== Protein content of human NCI-H23 lung adenocarcinoma cells after 2 h of DMSO vehicle (1 to 230 of 2307) ==

NCI-H23 is a human lung adenocarcinoma cell line carrying the KRAS G12C mutation. These cells were exposed to the DMSO vehicle for 2 hours as the control for a small-molecule KRAS G12C degrader, then lysed whole in urea buffer and analysed by label-free data-independent acquisition.

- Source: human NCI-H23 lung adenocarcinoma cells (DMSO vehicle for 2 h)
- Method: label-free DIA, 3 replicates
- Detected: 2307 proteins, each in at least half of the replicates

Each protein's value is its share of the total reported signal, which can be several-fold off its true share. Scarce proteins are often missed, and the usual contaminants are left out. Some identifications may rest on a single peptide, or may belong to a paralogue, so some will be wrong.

rank	gene	description	amount (%)	seen in
1	ACTB/ACTG1	Actin, cytoplasmic 1	7.3	3/3
2	H2AC20/H2AC6/H2AC25/…	Histone H2A type 2-C	5.2	3/3
3	H2BC18/H2BC14/H2BC15/…	Histone H2B type 2-F	4.3	3/3
4	GAPDH	Glyceraldehyde-3-phosphate dehydrogenase	4.2	3/3
5	H4C1	Histone H4	2.7	3/3
6	LDHB/LDHC/LDHA/…	L-lactate dehydrogenase B chain	1.8	3/3
7	S100A6	Protein S100-A6	1.6	3/3
8	HSP90AB1/HSP90AA2P/HSP90AB2P/…	Heat shock protein HSP 90-beta	1.6	3/3
9	HSPA8/HSPA2	Heat shock cognate 71 kDa protein	1	3/3
10	VIM	Vimentin	0.95	3/3
11	TUBA4A/TUBA1A/TUBAL3/…	Tubulin alpha-4A chain	0.84	3/3
12	TUBB/TUBB4A/TUBB4B	Tubulin beta chain	0.76	3/3
13	H3-7/H3-5/H3C1/…	Histone H3-7	0.71	3/3
14	LDHA	L-lactate dehydrogenase A chain	0.68	3/3
15	RPL22	Large ribosomal subunit protein eL22	0.6	3/3
16	S100A11	Protein S100-A11	0.6	3/3
17	HSPD1	60 kDa heat shock protein, mitochondrial	0.59	3/3
18	TPI1	Triosephosphate isomerase	0.57	3/3
19	NCL	Nucleolin	0.56	3/3
20	PFN1	Profilin-1	0.53	3/3
21	ENO1	Alpha-enolase	0.53	3/3
22	ALDOC/ALDOA	Fructose-bisphosphate aldolase C	0.5	3/3
23	KRT18	Keratin, type I cytoskeletal 18	0.42	3/3
24	PPIA	Peptidyl-prolyl cis-trans isomerase A	0.41	3/3
25	H1-2/H1-3/H1-4	Histone H1.2	0.39	3/3
26	TAGLN2	Transgelin-2	0.38	3/3
27	EIF4A1/EIF4A2	Eukaryotic initiation factor 4A-I	0.37	3/3
28	HNRNPC	Heterogeneous nuclear ribonucleoproteins C1/C2	0.35	3/3
29	KRT8	Keratin, type II cytoskeletal 8	0.35	3/3
30	PGK1	Phosphoglycerate kinase 1	0.35	3/3
31	PKM	Pyruvate kinase PKM	0.34	3/3
32	SLC25A6/SLC25A5/SLC25A31/…	ADP/ATP translocase 3	0.33	3/3
33	RPS4Y2/RPS4Y1/RPS4X	Small ribosomal subunit protein eS4, Y isoform 2	0.3	3/3
34	HSPE1	10 kDa heat shock protein, mitochondrial	0.3	3/3
35	EEF2	Elongation factor 2	0.29	3/3
36	EEF1D	Elongation factor 1-delta	0.28	3/3
37	CLIC1	Chloride intracellular channel protein 1	0.28	3/3
38	RPS9	Small ribosomal subunit protein uS4	0.28	3/3
39	PSPC1/NONO	Paraspeckle component 1	0.27	3/3
40	RPL7	Large ribosomal subunit protein uL30	0.27	3/3
41	HSPA1A/HSPA1B/HSPA1L	Heat shock 70 kDa protein 1A	0.26	3/3
42	RPL30	Large ribosomal subunit protein eL30	0.26	3/3
43	RPS25	Small ribosomal subunit protein eS25	0.24	3/3
44	EEF1A1/EEF1A1P5	Elongation factor 1-alpha 1	0.23	3/3
45	RPS26P11/RPS26	Putative ribosomal protein eS26-like	0.23	3/3
46	RPL27	Large ribosomal subunit protein eL27	0.23	3/3
47	YWHAQ	14-3-3 protein theta	0.23	3/3
48	NME1/NME2/NME2P1	Nucleoside diphosphate kinase A	0.22	3/3
49	RPL8	Large ribosomal subunit protein uL2	0.22	3/3
50	RPLP2	Large ribosomal subunit protein P2	0.22	3/3
51	RPL29	Large ribosomal subunit protein eL29	0.22	3/3
52	HSPA9	Stress-70 protein, mitochondrial	0.22	3/3
53	HNRNPU	Heterogeneous nuclear ribonucleoprotein U	0.22	3/3
54	MIF	Macrophage migration inhibitory factor	0.22	3/3
55	EEF1G	Elongation factor 1-gamma	0.21	3/3
56	ANXA2/ANXA2P2	Annexin A2	0.21	3/3
57	PRDX1	Peroxiredoxin-1	0.2	3/3
58	LMNA	Prelamin-A/C	0.2	3/3
59	RPL4	Large ribosomal subunit protein uL4	0.2	3/3
60	TPM4	Tropomyosin alpha-4 chain	0.19	3/3
61	CAPZA1	F-actin-capping protein subunit alpha-1	0.19	3/3
62	H1-5	Histone H1.5	0.19	3/3
63	PTMA	Prothymosin alpha	0.19	3/3
64	RPL36AL/RPL36A	Ribosomal protein eL42-like	0.18	3/3
65	RPS8	Small ribosomal subunit protein eS8	0.18	3/3
66	RPS3	Small ribosomal subunit protein uS3	0.18	3/3
67	MT1E/MT1G/MT1X/…	Metallothionein-1E	0.18	3/3
68	HSPA5	Endoplasmic reticulum chaperone BiP	0.18	3/3
69	HNRNPA2B1	Heterogeneous nuclear ribonucleoproteins A2/B1	0.18	3/3
70	HSP90B1	Endoplasmin	0.18	3/3
71	RPL14	Large ribosomal subunit protein eL14	0.17	3/3
72	RPL27A	Large ribosomal subunit protein uL15	0.17	3/3
73	HSP90AA4P/HSP90AA1	Putative heat shock protein HSP 90-alpha A4	0.17	3/3
74	VCP	Transitional endoplasmic reticulum ATPase	0.17	3/3
75	GSTP1	Glutathione S-transferase P	0.17	3/3
76	RPL12	Large ribosomal subunit protein uL11	0.17	3/3
77	RPSA	Small ribosomal subunit protein uS2	0.17	3/3
78	RPL7A	Large ribosomal subunit protein eL8	0.16	3/3
79	PCBP1	Poly(rC)-binding protein 1	0.16	3/3
80	RAN	GTP-binding nuclear protein Ran	0.16	3/3
81	RPL10L/RPL10	Ribosomal protein uL16-like	0.16	3/3
82	RPS18	Small ribosomal subunit protein uS13	0.16	3/3
83	RPL10A	Large ribosomal subunit protein uL1	0.16	3/3
84	ANXA5	Annexin A5	0.16	3/3
85	RPL6	Large ribosomal subunit protein eL6	0.15	3/3
86	HNRNPK	Heterogeneous nuclear ribonucleoprotein K	0.15	3/3
87	CCT8	T-complex protein 1 subunit theta	0.15	3/3
88	PARK7	Parkinson disease protein 7	0.15	3/3
89	FLNA	Filamin-A	0.15	3/3
90	LGALS1	Galectin-1	0.15	3/3
91	CFL1/CFL2	Cofilin-1	0.15	3/3
92	YWHAZ	14-3-3 protein zeta/delta	0.15	3/3
93	PDIA6	Protein disulfide-isomerase A6	0.15	3/3
94	PHB1	Prohibitin 1	0.14	3/3
95	PRDX6	Peroxiredoxin-6	0.14	3/3
96	SYNCRIP	Heterogeneous nuclear ribonucleoprotein Q	0.14	3/3
97	RPL13	Large ribosomal subunit protein eL13	0.14	3/3
98	RPL18	Large ribosomal subunit protein eL18	0.14	3/3
99	RPS13	Small ribosomal subunit protein uS15	0.14	3/3
100	HNRNPDL/HNRNPD	Heterogeneous nuclear ribonucleoprotein D-like	0.14	3/3
101	HSPB1	Heat shock protein beta-1	0.13	3/3
102	DDX39B	Spliceosome RNA helicase DDX39B	0.13	3/3
103	FBL	rRNA 2'-O-methyltransferase fibrillarin	0.13	3/3
104	MDH2	Malate dehydrogenase, mitochondrial	0.13	3/3
105	RPS14	Small ribosomal subunit protein uS11	0.13	3/3
106	STMN1	Stathmin	0.13	3/3
107	RPS5	Small ribosomal subunit protein uS7	0.13	3/3
108	ATP5F1A	ATP synthase F(1) complex subunit alpha, mitochondrial	0.13	3/3
109	FKBP4	Peptidyl-prolyl cis-trans isomerase FKBP4	0.13	3/3
110	RPS3A	Small ribosomal subunit protein eS1	0.13	3/3
111	PA2G4	Proliferation-associated protein 2G4	0.13	3/3
112	ATP5F1B	ATP synthase F(1) complex subunit beta, mitochondrial	0.12	3/3
113	ANXA1	Annexin A1	0.12	3/3
114	NPM1	Nucleophosmin	0.12	3/3
115	CCT3	T-complex protein 1 subunit gamma	0.12	3/3
116	LRPPRC	Leucine-rich PPR motif-containing protein, mitochondrial	0.12	3/3
117	ZNF324B/ZNF324	Zinc finger protein 324B	0.12	3/3
118	RPL34	Large ribosomal subunit protein eL34	0.12	3/3
119	MYH9	Myosin-9	0.12	3/3
120	RPL11	Large ribosomal subunit protein uL5	0.12	3/3
121	RPS27A/UBB/UBA52/…	Ubiquitin-ribosomal protein eS31 fusion protein	0.12	3/3
122	PGAM1	Phosphoglycerate mutase 1	0.12	3/3
123	RAB10	Ras-related protein Rab-10	0.11	3/3
124	SRSF6	Serine/arginine-rich splicing factor 6	0.11	3/3
125	FAU	Ubiquitin-like FUBI-ribosomal protein eS30 fusion protein	0.11	3/3
126	RACK1	Small ribosomal subunit protein RACK1	0.11	3/3
127	YWHAE	14-3-3 protein epsilon	0.11	3/3
128	CCT4	T-complex protein 1 subunit delta	0.11	3/3
129	RPS20	Small ribosomal subunit protein uS10	0.11	3/3
130	AHCY	Adenosylhomocysteinase	0.11	3/3
131	RPS16	Small ribosomal subunit protein uS9	0.1	3/3
132	APRT	Adenine phosphoribosyltransferase	0.1	3/3
133	EEF1B2	Elongation factor 1-beta	0.1	3/3
134	RPL19	Large ribosomal subunit protein eL19	0.1	3/3
135	EIF6	Eukaryotic translation initiation factor 6	0.1	3/3
136	RPL24	Large ribosomal subunit protein eL24	0.1	3/3
137	HNRNPA1	Heterogeneous nuclear ribonucleoprotein A1	0.1	3/3
138	PABPC1/PABPC1L	Polyadenylate-binding protein 1	0.1	3/3
139	RPL35	Large ribosomal subunit protein uL29	0.1	3/3
140	KPNB1	Importin subunit beta-1	0.099	3/3
141	RPS6	Small ribosomal subunit protein eS6	0.098	3/3
142	SLIRP	SRA stem-loop-interacting RNA-binding protein, mitochondrial	0.098	3/3
143	PPIB	Peptidyl-prolyl cis-trans isomerase B	0.098	3/3
144	TUBB2B/TUBB2A/TUBB4B	Tubulin beta-2B chain	0.097	3/3
145	SUMO4/SUMO2/SUMO3	Small ubiquitin-related modifier 4	0.097	3/3
146	PHB2	Prohibitin-2	0.097	3/3
147	RPS11	Small ribosomal subunit protein uS17	0.097	3/3
148	PTGES3	Prostaglandin E synthase 3	0.092	3/3
149	PCBP2	Poly(rC)-binding protein 2	0.091	3/3
150	RPL31	Large ribosomal subunit protein eL31	0.091	3/3
151	MDH1	Malate dehydrogenase, cytoplasmic	0.09	3/3
152	GARS1	Glycine--tRNA ligase	0.09	3/3
153	EIF5AL1/EIF5A/EIF5A2	Eukaryotic translation initiation factor 5A-1-like	0.089	3/3
154	AK2	Adenylate kinase 2, mitochondrial	0.089	3/3
155	RPS7	Small ribosomal subunit protein eS7	0.088	3/3
156	TUBB3/TUBB6	Tubulin beta-3 chain	0.088	3/3
157	RUVBL2	RuvB-like 2	0.087	3/3
158	MYL6	Myosin light polypeptide 6	0.087	3/3
159	RPS21	Small ribosomal subunit protein eS21	0.086	3/3
160	CLTC/CLTCL1	Clathrin heavy chain 1	0.086	3/3
161	GART	Trifunctional purine biosynthetic protein adenosine-3	0.086	3/3
162	NAP1L1	Nucleosome assembly protein 1-like 1	0.084	3/3
163	RPS23	Small ribosomal subunit protein uS12	0.084	3/3
164	GLO1	Lactoylglutathione lyase	0.083	3/3
165	DDX5	Probable ATP-dependent RNA helicase DDX5	0.081	3/3
166	ATP1A1	Sodium/potassium-transporting ATPase subunit alpha-1	0.081	3/3
167	RBBP4/RBBP7	Histone-binding protein RBBP4	0.081	3/3
168	LMNB1	Lamin-B1	0.081	3/3
169	KPNA2	Importin subunit alpha-1	0.08	3/3
170	TPM1	Tropomyosin alpha-1 chain	0.08	3/3
171	CCT2	T-complex protein 1 subunit beta	0.079	3/3
172	TPM3	Tropomyosin alpha-3 chain	0.079	3/3
173	SNRPD2	Small nuclear ribonucleoprotein Sm D2	0.078	3/3
174	HNRNPM	Heterogeneous nuclear ribonucleoprotein M	0.078	3/3
175	ATIC	Bifunctional purine biosynthesis protein ATIC	0.078	3/3
176	ANP32A/ANP32CP	Acidic leucine-rich nuclear phosphoprotein 32 family member A	0.078	3/3
177	XRCC6	X-ray repair cross-complementing protein 6	0.078	3/3
178	HSPA4	Heat shock 70 kDa protein 4	0.077	3/3
179	APEX1	DNA repair nuclease/redox regulator APEX1	0.077	3/3
180	RPS2	Small ribosomal subunit protein uS5	0.077	3/3
181	ACTN4/ACTN1	Alpha-actinin-4	0.077	3/3
182	HNRNPA0	Heterogeneous nuclear ribonucleoprotein A0	0.076	3/3
183	STIP1	Stress-induced-phosphoprotein 1	0.075	3/3
184	U2AF1	Splicing factor U2AF 35 kDa subunit	0.075	3/3
185	SFPQ	Splicing factor, proline- and glutamine-rich	0.075	3/3
186	RPS27/RPS27L	Small ribosomal subunit protein eS27	0.074	3/3
187	RPL15	Large ribosomal subunit protein eL15	0.074	3/3
188	EIF4H	Eukaryotic translation initiation factor 4H	0.074	3/3
189	FUBP1	Far upstream element-binding protein 1	0.073	3/3
190	NUDC	Nuclear migration protein nudC	0.073	3/3
191	KHSRP	Far upstream element-binding protein 2	0.072	3/3
192	CAP2/CAP1	Adenylyl cyclase-associated protein 2	0.072	3/3
193	RPL36	Large ribosomal subunit protein eL36	0.072	3/3
194	EIF4B	Eukaryotic translation initiation factor 4B	0.072	3/3
195	PSMA4	Proteasome subunit alpha type-4	0.072	3/3
196	DARS1	Aspartate--tRNA ligase, cytoplasmic	0.071	3/3
197	MTHFD1	C-1-tetrahydrofolate synthase, cytoplasmic	0.071	3/3
198	FSCN1	Fascin	0.071	3/3
199	CCT7	T-complex protein 1 subunit eta	0.071	3/3
200	RPL18A	Large ribosomal subunit protein eL20	0.07	3/3
201	SAR1A	Small COPII coat GTPase SAR1A	0.07	3/3
202	WDR1	WD repeat-containing protein 1	0.07	3/3
203	LMNB2	Lamin-B2	0.07	3/3
204	MACROH2A1	Core histone macro-H2A.1	0.07	3/3
205	IMPDH2	Inosine-5'-monophosphate dehydrogenase 2	0.07	3/3
206	SUB1	Activated RNA polymerase II transcriptional coactivator p15	0.069	3/3
207	RANBP1	Ran-specific GTPase-activating protein	0.069	3/3
208	HNRNPH2/HNRNPF/HNRNPH1	Heterogeneous nuclear ribonucleoprotein H2	0.069	3/3
209	STOML2	Stomatin-like protein 2, mitochondrial	0.069	3/3
210	HAS1	Hyaluronan synthase 1	0.069	2/3
211	BUB3	Mitotic checkpoint protein BUB3	0.068	3/3
212	RTN4	Reticulon-4	0.068	3/3
213	TFRC	Transferrin receptor protein 1	0.068	3/3
214	PEBP1	Phosphatidylethanolamine-binding protein 1	0.067	3/3
215	HNRNPL	Heterogeneous nuclear ribonucleoprotein L	0.067	3/3
216	UCHL1	Ubiquitin carboxyl-terminal hydrolase isozyme L1	0.067	3/3
217	ISYNA1	Inositol-3-phosphate synthase 1	0.067	3/3
218	RPS12	Small ribosomal subunit protein eS12	0.067	3/3
219	DHX9	ATP-dependent RNA helicase A	0.066	3/3
220	CALM3/CALM2/CALM1	Calmodulin-3	0.066	3/3
221	PAFAH1B2	Platelet-activating factor acetylhydrolase IB subunit alpha2	0.066	3/3
222	UBE2NL/UBE2N	Putative ubiquitin-conjugating enzyme E2 N-like	0.066	3/3
223	MSN	Moesin	0.066	3/3
224	PTMS	Parathymosin	0.066	3/3
225	RECQL	ATP-dependent DNA helicase Q1	0.066	3/3
226	CSE1L	Exportin-2	0.066	3/3
227	PAICS	Bifunctional phosphoribosylaminoimidazole carboxylase/phosphoribosylaminoimidazole succinocarboxamide synthetase	0.065	3/3
228	TKT	Transketolase	0.065	3/3
229	TARS1/TARS3	Threonine--tRNA ligase 1, cytoplasmic	0.065	3/3
230	EIF4A3	Eukaryotic initiation factor 4A-III	0.065	3/3

The most abundant proteins are typical of a proliferating cultured cell: cytoplasmic actin, core histones, glycolytic enzymes such as GAPDH, lactate dehydrogenase, triosephosphate isomerase and enolase, chaperones and ribosomal proteins. The simple epithelial keratins 8 and 18 are present alongside vimentin, which fits a carcinoma line with some mesenchymal features.